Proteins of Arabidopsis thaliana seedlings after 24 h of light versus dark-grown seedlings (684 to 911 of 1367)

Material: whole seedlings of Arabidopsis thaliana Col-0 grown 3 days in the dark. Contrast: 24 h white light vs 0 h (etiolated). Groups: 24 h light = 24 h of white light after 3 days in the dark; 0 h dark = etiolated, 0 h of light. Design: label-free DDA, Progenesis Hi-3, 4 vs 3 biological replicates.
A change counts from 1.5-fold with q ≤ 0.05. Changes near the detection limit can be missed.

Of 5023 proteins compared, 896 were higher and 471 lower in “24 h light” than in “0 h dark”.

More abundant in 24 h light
* At5g03900 (Uncharacterized protein At5g03900, chloroplastic) [Q8GW20] — 3-fold, 4/4 agree
* At1g35340 (ATP-dependent protease La (LON) domain protein) [AT1G35340] — 3-fold, 4/4 agree
* GATA (Glutamyl-tRNA(Gln) amidotransferase subunit A, chloroplastic/mitochondrial) [Q9LI77] — 3-fold, 4/4 agree
* GER3 (Germin-like protein subfamily 3 member 3) [P94072] — 3-fold, 4/4 agree
* PPOX1 (Protoporphyrinogen oxidase 1, chloroplastic) [P55826] — 3-fold, 4/4 agree
* HCF244 (Protein HIGH CHLOROPHYLL FLUORESCENCE PHENOTYPE 244, chloroplastic) [O65502] — 3-fold, 4/4 agree
* GSA2 (Glutamate-1-semialdehyde 2,1-aminomutase 2, chloroplastic) [Q42522] — 3-fold, 4/4 agree
* PPD3 (PsbP domain-containing protein 3, chloroplastic) [Q9S720] — 3-fold, 4/4 agree
* AT1G45201.1 — 2.9-fold, 4/4 agree
* GLO5 (Glycolate oxidase 3) [O49506] — 2.9-fold, 4/4 agree
* At3g15360 (Thioredoxin M4, chloroplastic) [Q9SEU6] — 2.9-fold, 4/4 agree
* LFNR2 (Ferredoxin--NADP reductase, leaf isozyme 2, chloroplastic) [Q8W493] — 2.9-fold, 4/4 agree
* CYP38 (Peptidyl-prolyl cis-trans isomerase CYP38, chloroplastic) [Q9SSA5] — 2.9-fold, 4/4 agree
* At5g02940 (Putative ion channel POLLUX-like 1) [Q8VZM7] — 2.9-fold, 4/4 agree
* At2g36290 (Alpha/beta-Hydrolases superfamily protein) [AT2G36290] — 2.9-fold, 4/4 agree
* At2g23390 (Uncharacterized protein) [AT2G23390] — 2.9-fold, 4/4 agree
* FACT (Fatty alcohol:caffeoyl-CoA acyltransferase) [Q9FFQ7] — 2.9-fold, 4/4 agree
* RPL5 (Large ribosomal subunit protein uL5c) [O04603] — 2.9-fold, 4/4 agree
* IMPL1 (Phosphatase IMPL1, chloroplastic) [Q94F00] — 2.9-fold, 4/4 agree
* At4g11175 (Translation initiation factor IF-1, chloroplastic) [O82499] — 2.9-fold, 4/4 agree
* ADT3/ADT4/ADT5 (Arogenate dehydratase 3, chloroplastic) [Q9ZUY3] — 2.9-fold, 4/4 agree
* At5g46420 (Uncharacterized protein At5g46420) [AT5G46420] — 2.9-fold, 4/4 agree
* RPS1 (Small ribosomal subunit protein bS1c) [Q93VC7] — 2.9-fold, 4/4 agree
* CYP97A3 (Protein LUTEIN DEFICIENT 5, chloroplastic) [Q93VK5] — 2.9-fold, 4/4 agree
* CHLI1 (Magnesium-chelatase subunit ChlI-1, chloroplastic) [P16127] — 2.9-fold, 4/4 agree
* HSP70-7 (Heat shock 70 kDa protein 7, chloroplastic) [Q9LTX9] — 2.9-fold, 4/4 agree
* PETs (Polyprotein of EF-Ts, chloroplastic) [Q9SZD6] — 2.8-fold, 4/4 agree
* PDX11 (Pyridoxal 5'-phosphate synthase subunit PDX1.1) [O80448] — 2.8-fold, 4/4 agree
* FKBP20-2 (Peptidyl-prolyl cis-trans isomerase FKBP20-2, chloroplastic) [Q0WRJ7] — 2.8-fold, 4/4 agree
* ndhI (NAD(P)H-quinone oxidoreductase subunit I, chloroplastic) [P56755] — 2.8-fold, 4/4 agree
* IF3-2 (Translation initiation factor IF3-2, chloroplastic) [O82234] — 2.8-fold, 4/4 agree
* petA (Cytochrome f) [P56771] — 2.8-fold, 4/4 agree
* DJA6 (Chaperone protein dnaJ A6, chloroplastic) [Q9SJZ7] — 2.8-fold, 4/4 agree
* At2g43945 (Cysteine sulfinate desulfinase/cysteine desulfurase and related enzymes) [AT2G43945] — 2.8-fold, 4/4 agree
* At1g60990 (Putative transferase At1g60990, chloroplastic) [Q681Y3] — 2.8-fold, 4/4 agree
* CHLH (Magnesium-chelatase subunit ChlH, chloroplastic) [Q9FNB0] — 2.8-fold, 4/4 agree
* At1g04420 (Aldo/keto reducatase family protein) [AT1G04420] — 2.8-fold, 4/4 agree
* ACR11 (ACT domain-containing protein ACR11) [Q9FZ47] — 2.8-fold, 4/4 agree
* ERF1-1 (Eukaryotic peptide chain release factor subunit 1-1) [Q39097] — 2.8-fold, 4/4 agree
* GSA1 (Glutamate-1-semialdehyde 2,1-aminomutase 1, chloroplastic) [P42799] — 2.8-fold, 4/4 agree
* FC2 (Ferrochelatase-2, chloroplastic) [O04921] — 2.8-fold, 4/4 agree
* TIG (Trigger factor-like protein TIG, Chloroplastic) [Q8S9L5] — 2.8-fold, 4/4 agree
* MENB (1,4-dihydroxy-2-naphthoyl-CoA synthase, peroxisomal) [Q8GYN9] — 2.8-fold, 4/4 agree
* GLO2 (Glycolate oxidase 2) [Q9LRS0] — 2.8-fold, 4/4 agree
* At4g27700 (Rhodanese-like domain-containing protein 14, chloroplastic) [Q94A65] — 2.8-fold, 4/4 agree
* GLYR2 (Glyoxylate/succinic semialdehyde reductase 2, chloroplastic) [F4I907] — 2.7-fold, 4/4 agree
* At1g29660 (GDSL esterase/lipase At1g29660) [Q9C7N5] — 2.7-fold, 4/4 agree
* RPL17 (Large ribosomal subunit protein bL17c) [Q9M385] — 2.7-fold, 4/4 agree
* AT1G15140.1 — 2.7-fold, 4/4 agree
* At1g62780 (Dimethylallyl, adenosine tRNA methylthiotransferase) [AT1G62780] — 2.7-fold, 4/4 agree
* HCF173 (Protein HIGH CHLOROPHYLL FLUORESCENCE PHENOTYPE 173, chloroplastic) [Q8W4D6] — 2.7-fold, 4/4 agree
* At5g46070 (Uncharacterized protein At5g46070) [AT5G46070] — 2.7-fold, 4/4 agree
* At5g24060 (Pentatricopeptide repeat (PPR) superfamily protein) [AT5G24060] — 2.7-fold, 4/4 agree
* PNSB1 (Photosynthetic NDH subunit of subcomplex B 1, chloroplastic) [Q9S9N6] — 2.7-fold, 4/4 agree
* APP2 (Aminopeptidase P2) [Q8RY11] — 2.7-fold, 4/4 agree
* CPN60A1 (Chaperonin 60 subunit alpha 1, chloroplastic) [P21238] — 2.7-fold, 4/4 agree
* At1g54500 (At1g54500/F20D21_31) [AT1G54500] — 2.7-fold, 4/4 agree
* HSP70-6 (Heat shock 70 kDa protein 6, chloroplastic) [Q9STW6] — 2.7-fold, 4/4 agree
* CP1 (Calcium-binding protein CP1) [Q9FDX6] — 2.7-fold, 4/4 agree
* CXE5/CXE3 (Probable carboxylesterase 5) [Q9FX94] — 2.7-fold, 4/4 agree
* FDC2 (Ferredoxin C 2, chloroplastic) [Q9C7Y4] — 2.7-fold, 4/4 agree
* rpoA (DNA-directed RNA polymerase subunit alpha) [P56762] — 2.7-fold, 4/4 agree
* YCF54 (Protein YCF54, chloroplastic) [Q9LVM3] — 2.7-fold, 4/4 agree
* ACO4 (1-aminocyclopropane-1-carboxylate oxidase 4) [Q06588] — 2.7-fold, 4/4 agree
* AT5G53440.1 — 2.6-fold, 4/4 agree
* GET3D (ATPase GET3D, chloroplastic) [Q6DYE4] — 2.6-fold, 4/4 agree
* SBE2.2 (1,4-alpha-glucan-branching enzyme 2-2, chloroplastic/amyloplastic) [Q9LZS3] — 2.6-fold, 4/4 agree
* At5g47840 (Adenylate kinase 2, chloroplastic) [Q9FIJ7] — 2.6-fold, 4/4 agree
* SYCO (Cysteine--tRNA ligase, chloroplastic/mitochondrial) [F4IPY2] — 2.6-fold, 4/4 agree
* MSRB1 (Peptide methionine sulfoxide reductase B1, chloroplastic) [Q9C8M2] — 2.6-fold, 4/4 agree
* At4g29590 (S-adenosyl-L-methionine-dependent methyltransferases superfamily protein) [AT4G29590] — 2.6-fold, 4/4 agree
* NIR1 (Ferredoxin--nitrite reductase, chloroplastic) [Q39161] — 2.6-fold, 4/4 agree
* AT5G37360.1 — 2.6-fold, 4/4 agree
* UGT73C5 (UDP-glycosyltransferase 73C5) [Q9ZQ94] — 2.6-fold, 4/4 agree
* FKBP16-3 (Peptidyl-prolyl cis-trans isomerase FKBP16-3, chloroplastic) [O22870] — 2.6-fold, 4/4 agree
* At1g06650 (1-aminocyclopropane-1-carboxylate oxidase homolog 3) [Q8H1S4] — 2.6-fold, 4/4 agree
* ATP1 (Probable pterin-4-alpha-carbinolamine dehydratase, chloroplastic) [Q9LU63] — 2.6-fold, 4/4 agree
* PTI12 (PTI1-like tyrosine-protein kinase 2) [O49339] — 2.6-fold, 4/4 agree
* CLPC2 (Chaperone protein ClpC2, chloroplastic) [Q9SXJ7] — 2.6-fold, 4/4 agree
* PGMP (Phosphoglucomutase, chloroplastic) [Q9SCY0] — 2.6-fold, 4/4 agree
* JAL11 (Jacalin-related lectin 11) [Q5XF82] — 2.6-fold, 4/4 agree
* WCRKC1 (Thioredoxin-like 3-1, chloroplastic) [Q9FG36] — 2.6-fold, 4/4 agree
* GLDP1 (Glycine dehydrogenase (decarboxylating) 1, mitochondrial) [Q94B78] — 2.6-fold, 4/4 agree
* PTC52 (Protochlorophyllide-dependent translocon component 52, chloroplastic) [Q8W496] — 2.6-fold, 4/4 agree
* CPN60B2 (Chaperonin 60 subunit beta 2, chloroplastic) [Q9LJE4] — 2.6-fold, 4/4 agree
* CPN60B1 (Chaperonin 60 subunit beta 1, chloroplastic) [P21240] — 2.6-fold, 4/4 agree
* PNSL3 (Photosynthetic NDH subunit of lumenal location 3, chloroplastic) [Q9SGH4] — 2.6-fold, 4/4 agree
* At1g02475 (Polyketide cyclase/dehydrase and lipid transport superfamily protein) [AT1G02475] — 2.6-fold, 4/4 agree
* At4g30620 (Nucleoid-associated protein At4g30620, chloroplastic) [Q9M098] — 2.5-fold, 4/4 agree
* At5g59540/At5g43440/At5g59530 (1-aminocyclopropane-1-carboxylate oxidase homolog 12) [Q9LTH7] — 2.5-fold, 4/4 agree
* MES2 (Methylesterase 2) [O80476] — 2.5-fold, 4/4 agree
* At5g22020 (At5g22020) [AT5G22020] — 2.5-fold, 4/4 agree
* FKBP16-4 (Peptidyl-prolyl cis-trans isomerase FKBP16-4, chloroplastic) [Q9SR70] — 2.5-fold, 4/4 agree
* CYP97C1 (Carotene epsilon-monooxygenase, chloroplastic) [Q6TBX7] — 2.5-fold, 4/4 agree
* HHL1 (Protein HHL1, chloroplastic) [Q8LDL0] — 2.5-fold, 4/4 agree
* At3g21300 (Uncharacterized protein At3g21300) [AT3G21300] — 2.5-fold, 4/4 agree
* GLN2 (Glutamine synthetase, chloroplastic/mitochondrial) [Q43127] — 2.5-fold, 4/4 agree
* At5g14460 (tRNA pseudouridine(55) synthase) [AT5G14460] — 2.5-fold, 4/4 agree
* At3g52920 (Uncharacterized protein At3g52920) [AT3G52920] — 2.5-fold, 4/4 agree
* AT3G59870.1 — 2.5-fold, 4/4 agree
* RAF1.2 (Rubisco accumulation factor 1.2, chloroplastic) [Q9SR19] — 2.5-fold, 4/4 agree
* PAO (Pheophorbide a oxygenase, chloroplastic) [Q9FYC2] — 2.5-fold, 4/4 agree
* CHL (Chloroplastic lipocalin) [Q9STS7] — 2.5-fold, 4/4 agree
* SQD1 (UDP-sulfoquinovose synthase, chloroplastic) [O48917] — 2.5-fold, 4/4 agree
* GATB (Glutamyl-tRNA(Gln) amidotransferase subunit B, chloroplastic/mitochondrial) [Q9FV81] — 2.5-fold, 4/4 agree
* CAO (Signal recognition particle 43 kDa protein, chloroplastic) [O22265] — 2.5-fold, 4/4 agree
* IGMT4 (Indole glucosinolate O-methyltransferase 4) [Q9LPU8] — 2.5-fold, 4/4 agree
* NTRC (NADPH-dependent thioredoxin reductase 3) [O22229] — 2.5-fold, 4/4 agree
* AT1G56050.1 — 2.5-fold, 4/4 agree
* CAS (Calcium sensing receptor, chloroplastic) [Q9FN48] — 2.5-fold, 4/4 agree
* HSP90-5 (Heat shock protein 90-5, chloroplastic) [Q9SIF2] — 2.5-fold, 4/4 agree
* PPD4 (PsbP domain-containing protein 4, chloroplastic) [O49292] — 2.5-fold, 4/4 agree
* PHOT2 (Phototropin-2) [P93025] — 2.5-fold, 4/4 agree
* SMC1 (Structural maintenance of chromosomes protein 1) [Q6Q1P4] — 2.5-fold, 4/4 agree

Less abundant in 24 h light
* FOLB3 (Probable dihydroneopterin aldolase 3) [Q6GKX5] — 1.7-fold, 4/4 agree
* At4g39860 (DUF4057 domain-containing protein) [AT4G39860] — 1.6-fold, 4/4 agree
* RGP1 (UDP-arabinopyranose mutase 1) [Q9SRT9] — 1.6-fold, 4/4 agree
* At2g42310 (Uncharacterized protein) [AT2G42310] — 1.6-fold, 4/4 agree
* RHM1 (Trifunctional UDP-glucose 4,6-dehydratase/UDP-4-keto-6-deoxy-D-glucose 3,5-epimerase/UDP-4-keto-L-rhamnose-reductase RHM1) [Q9SYM5] — 1.6-fold, 4/4 agree
* SCPL40 (Serine carboxypeptidase-like 40) [Q0WRX3] — 1.6-fold, 4/4 agree
* GLB1 (Nitrogen regulatory protein P-II homolog) [Q9ZST4] — 1.6-fold, 4/4 agree
* GAPCP1 (Glyceraldehyde-3-phosphate dehydrogenase GAPCP1, chloroplastic) [Q9SAJ6] — 1.6-fold, 4/4 agree
* OEP61 (Outer envelope protein 61) [B7ZWR6] — 1.6-fold, 4/4 agree
* MSL9 (Mechanosensitive ion channel protein 9) [Q84M97] — 1.6-fold, 4/4 agree
* At5g18940 (At5g18940) [AT5G18940] — 1.6-fold, 4/4 agree
* UMK3 (UMP-CMP kinase 3) [O04905] — 1.6-fold, 4/4 agree
* RTNLB1 (Reticulon-like protein B1) [Q9SUR3] — 1.6-fold, 4/4 agree
* At4g12590 (ER membrane protein complex subunit 3) [AT4G12590] — 1.6-fold, 4/4 agree
* At3g18230 (Uncharacterized protein At3g18230) [AT3G18230] — 1.6-fold, 4/4 agree
* AT5G08450.1 — 1.6-fold, 4/4 agree
* At3g11880 (AT3g11880/F26K24_17) [AT3G11880] — 1.6-fold, 4/4 agree
* APUM3/APUM2/APUM1 (Pumilio homolog 3) [Q9ZW02] — 1.6-fold, 4/4 agree
* CESA3 (Cellulose synthase A catalytic subunit 3 [UDP-forming]) [Q941L0] — 1.6-fold, 4/4 agree
* AT5G17070.1 — 1.6-fold, 4/4 agree
* ECA4 (Calcium-transporting ATPase 4, endoplasmic reticulum-type) [Q9XES1] — 1.6-fold, 4/4 agree
* At4g33640 (Costars family protein At4g33640) [Q8LBN7] — 1.6-fold, 4/4 agree
* YMF19 (ATP synthase protein YMF19) [P93303] — 1.6-fold, 4/4 agree
* CYP19-4 (Peptidyl-prolyl cis-trans isomerase CYP19-4) [Q8LDP4] — 1.6-fold, 4/4 agree
* EXO84B (Exocyst complex component EXO84B) [Q9LTB0] — 1.6-fold, 4/4 agree
* UXS1 (UDP-glucuronic acid decarboxylase 1) [Q8VZC0] — 1.6-fold, 4/4 agree
* GLCNAC1PUT1 (UDP-N-acetylglucosamine diphosphorylase 1) [Q940S3] — 1.6-fold, 4/4 agree
* ORP3B (Oxysterol-binding protein-related protein 3B) [Q9SR33] — 1.6-fold, 4/4 agree
* At3g17940 (Aldose 1-epimerase) [AT3G17940] — 1.6-fold, 4/4 agree
* At1g20970 (Calponin-like domain protein) [AT1G20970] — 1.6-fold, 4/4 agree
* KDSB (3-deoxy-manno-octulosonate cytidylyltransferase, mitochondrial) [Q9C920] — 1.6-fold, 4/4 agree
* MIA40 (Mitochondrial intermembrane space import and assembly protein 40 homolog) [Q8GYJ4] — 1.6-fold, 4/4 agree
* TON1B (Protein TONNEAU 1b) [Q9FQ24] — 1.6-fold, 4/4 agree
* PTEN2A (Phosphatidylinositol 3,4,5-trisphosphate 3-phosphatase and protein-tyrosine-phosphatase PTEN2A) [Q9LT75] — 1.6-fold, 4/4 agree
* PLP3B (Thioredoxin domain-containing protein PLP3B) [Q8LCV1] — 1.6-fold, 4/4 agree
* GAPCP2 (Glyceraldehyde-3-phosphate dehydrogenase GAPCP2, chloroplastic) [Q5E924] — 1.6-fold, 4/4 agree
* ATG8A/ATG8E/ATG8B (Autophagy-related protein 8a) [Q8LEM4] — 1.6-fold, 4/4 agree
* DEX1 (Protein DEFECTIVE IN EXINE FORMATION 1) [F4IYM4] — 1.6-fold, 4/4 agree
* APA3 (Aspartic proteinase A3) [Q9XEC4] — 1.6-fold, 4/4 agree
* PBD2 (Proteasome subunit beta type-2-B) [O24633] — 1.6-fold, 4/4 agree
* At4g23560 (Endoglucanase 20) [Q9SUS0] — 1.6-fold, 4/4 agree
* At3g12260 (NADH dehydrogenase [ubiquinone] 1 alpha subcomplex subunit 6) [Q9LHI0] — 1.6-fold, 4/4 agree
* At1g69030 (BSD domain-containing protein) [AT1G69030] — 1.6-fold, 4/4 agree
* RABA5C/RABA5B (Ras-related protein RABA5c) [P28187] — 1.6-fold, 4/4 agree
* PDF1 (Protodermal factor 1) [Q9S728] — 1.6-fold, 4/4 agree
* 3BETAHSD/D1/3BETAHSD/D2 (3beta-hydroxysteroid-dehydrogenase/decarboxylase isoform 1) [Q9FX01] — 1.6-fold, 4/4 agree
* GLCNAC1PUT2 (UDP-N-acetylglucosamine diphosphorylase 2) [O64765] — 1.6-fold, 4/4 agree
* UGD2 (UDP-glucose 6-dehydrogenase 2) [Q9LIA8] — 1.6-fold, 4/4 agree
* SOT8 (Cytosolic sulfotransferase 8) [Q9FX56] — 1.6-fold, 4/4 agree
* RPS9M (Small ribosomal subunit protein uS9m) [Q8L6Z4] — 1.6-fold, 4/4 agree
* At4g08520 (Coatomer subunit zeta-3) [Q8H1F4] — 1.6-fold, 4/4 agree
* ACLA-2 (ATP-citrate synthase alpha chain protein 2) [O22718] — 1.6-fold, 4/4 agree
* P4H4 (Probable prolyl 4-hydroxylase 4) [Q8LAN3] — 1.6-fold, 4/4 agree
* ECR (Very-long-chain enoyl-CoA reductase) [Q9M2U2] — 1.6-fold, 4/4 agree
* At1g62020 (Coatomer subunit alpha-1) [Q94A40] — 1.6-fold, 4/4 agree
* LUG (Transcriptional corepressor LEUNIG) [Q9FUY2] — 1.6-fold, 4/4 agree
* MSR2 (Protein MANNAN SYNTHESIS-RELATED 2) [Q0WPA5] — 1.6-fold, 4/4 agree
* FDH/HIC/KCS14 (3-ketoacyl-CoA synthase 10) [Q570B4] — 1.6-fold, 4/4 agree
* HRD3A/HRD3B (ERAD-associated E3 ubiquitin-protein ligase component HRD3A) [Q9LM25] — 1.6-fold, 4/4 agree
* PDIL1-3 (Protein disulfide isomerase-like 1-3) [Q8VX13] — 1.6-fold, 4/4 agree
* ELF5A-3 (Eukaryotic translation initiation factor 5A-3) [Q9C505] — 1.6-fold, 4/4 agree
* At3g05190 (Branched-chain-amino-acid aminotransferase-like protein 1) [Q8W0Z7] — 1.6-fold, 4/4 agree
* GRXC1 (Glutaredoxin-C1) [Q8L8T2] — 1.6-fold, 4/4 agree
* AT3G28290.1 — 1.6-fold, 4/4 agree
* At2g46780 (RRM domain-containing protein) [AT2G46780] — 1.6-fold, 4/4 agree
* SCPL20/SCPL21 (Serine carboxypeptidase-like 20) [Q8L7B2] — 1.6-fold, 4/4 agree
* At5g20200 (Nucleoporin-like protein) [AT5G20200] — 1.6-fold, 4/4 agree
* PPI1 (Proton pump-interactor 1) [O23144] — 1.6-fold, 4/4 agree
* AT5G43960.1 — 1.6-fold, 4/4 agree
* DEK2 (DEK domain-containing chromatin-associated protein 2) [Q84JB7] — 1.6-fold, 4/4 agree
* At1g55890 (Small ribosomal subunit protein mS78 (rPPR3a)) [Q9LG23] — 1.6-fold, 4/4 agree
* At5g01210 (AT5g01210/F7J8_190) [AT5G01210] — 1.6-fold, 4/4 agree
* At3g07680 (Transmembrane emp24 domain-containing protein p24beta2) [Q9S7M9] — 1.6-fold, 4/4 agree
* At1g05350 (Ubiquitin-like modifier-activating enzyme 5) [O23034] — 1.6-fold, 4/4 agree
* At2g27500 (Glucan endo-1,3-beta-glucosidase 14) [Q9ZQG9] — 1.6-fold, 4/4 agree
* CYTB5-D (Cytochrome B5 isoform D) [Q9ZWT2] — 1.6-fold, 4/4 agree
* AT5G46950.1 — 1.6-fold, 4/4 agree
* CYP71B7/CYP71B19/CYP71B4 (Cytochrome P450 71B7) [Q96514] — 1.6-fold, 4/4 agree
* At3g13060 (YTH domain-containing family protein) [AT3G13060] — 1.6-fold, 4/4 agree
* PME51 (Probable pectinesterase/pectinesterase inhibitor 51) [Q9LXD9] — 1.6-fold, 4/4 agree
* GAUT11 (Hexosyltransferase GAUT11) [Q949Q1] — 1.6-fold, 4/4 agree
* At5g45490 (Probable disease resistance protein At5g45490) [Q9FHI7] — 1.5-fold, 4/4 agree
* PIP2-4/PIP2-8 (Probable aquaporin PIP2-4) [Q9FF53] — 1.5-fold, 4/4 agree
* RPS16A (Small ribosomal subunit protein uS9z) [Q9SK22] — 1.5-fold, 4/4 agree
* AGD6 (Probable ADP-ribosylation factor GTPase-activating protein AGD6) [Q9M354] — 1.5-fold, 4/4 agree
* NRS/ER (Bifunctional dTDP-4-dehydrorhamnose 3,5-epimerase/dTDP-4-dehydrorhamnose reductase) [Q9LQ04] — 1.5-fold, 4/4 agree
* At2g21260 (NAD(P)-linked oxidoreductase superfamily protein) [AT2G21260] — 1.5-fold, 4/4 agree
* AGAL2 (Alpha-galactosidase 2) [Q8RX86] — 1.5-fold, 4/4 agree
* At2g22795 (Uncharacterized protein) [AT2G22795] — 1.5-fold, 4/4 agree
* At1g29470/At3g51070 (Probable methyltransferase PMT24) [Q6NPR7] — 1.5-fold, 4/4 agree
* At1g52360 (Coatomer subunit beta'-2) [Q9C827] — 1.5-fold, 4/4 agree
* MBF1A (Multiprotein-bridging factor 1a) [Q9SJI8] — 1.5-fold, 4/4 agree
* RCF3 (RNA-binding KH domain-containing protein RCF3) [Q8W4B1] — 1.5-fold, 4/4 agree
* RHD3 (Protein ROOT HAIR DEFECTIVE 3) [P93042] — 1.5-fold, 4/4 agree
* MEE23 (Monolignol oxidoreductase AtBBE-like 15) [O64743] — 1.5-fold, 4/4 agree
* NFD3 (Small ribosomal subunit protein uS11m) [Q8VZT8] — 1.5-fold, 4/4 agree
* DRP1A (Phragmoplastin DRP1A) [P42697] — 1.5-fold, 4/4 agree
* PRF1 (Profilin-1) [Q42449] — 1.5-fold, 4/4 agree
* At3g07660 (Flocculation protein (DUF1296)) [AT3G07660] — 1.5-fold, 4/4 agree
* CPN10 (10 kDa chaperonin, mitochondrial) [P34893] — 1.5-fold, 4/4 agree
* KOR/At2g32990/At3g43860 (Endoglucanase 25) [Q38890] — 1.5-fold, 4/4 agree
* RABF2A (Ras-related protein RABF2a) [P31582] — 1.5-fold, 4/4 agree
* TUBB5 (Tubulin beta-5 chain) [P29513] — 1.5-fold, 4/4 agree
* SCAMP3 (Secretory carrier-associated membrane protein 3) [Q9M5P2] — 1.5-fold, 4/4 agree
* AT3G61990.1 — 1.5-fold, 4/4 agree
* MT-CYB (Cytochrome b) [P42792] — 1.5-fold, 4/4 agree
* FREE1 (Protein FREE1) [Q9ASS2] — 1.5-fold, 4/4 agree
* HLB1 (Protein HLB1) [Q9FHY8] — 1.5-fold, 4/4 agree
* MLS (Malate synthase) [Q9LZC3] — 1.5-fold, 4/4 agree
* At2g36480 (Uncharacterized protein At2g36480) [AT2G36480] — 1.5-fold, 4/4 agree
* SEC24A (Protein transport protein SEC24 A) [Q9SFU0] — 1.5-fold, 4/4 agree
* NPSN13 (Novel plant SNARE 13) [Q9LRP1] — 1.5-fold, 4/4 agree
* AT1G05240.1 — 1.5-fold, 4/4 agree
* At1g66680 (AR401) [AT1G66680] — 1.5-fold, 4/4 agree